## SCAF4 SR-related CTD associated factor 4, Sus scrofa

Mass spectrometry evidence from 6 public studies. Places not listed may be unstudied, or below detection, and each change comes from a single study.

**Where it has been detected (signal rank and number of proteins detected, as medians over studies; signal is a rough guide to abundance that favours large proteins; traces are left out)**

• proximal colon — no. 1100 of 3500 (1 study)
• pancreatic ductal organoids — no. 2200 of 8300 (1 study)
• distal colon — no. 1600 of 3200 (1 study)
• duodenum — no. 1700 of 3500 (1 study)
• jejunum — no. 1800 of 3500 (1 study)
• pancreas — no. 2600 of 6900 (1 study)
• endometrium — no. 2700 of 5100 (1 study)
• cecum — no. 2400 of 3500 (1 study)
• left atrium — no. 3400 of 5200 (1 study)
• anterior pituitary cells — no. 4100 of 6400 (1 study)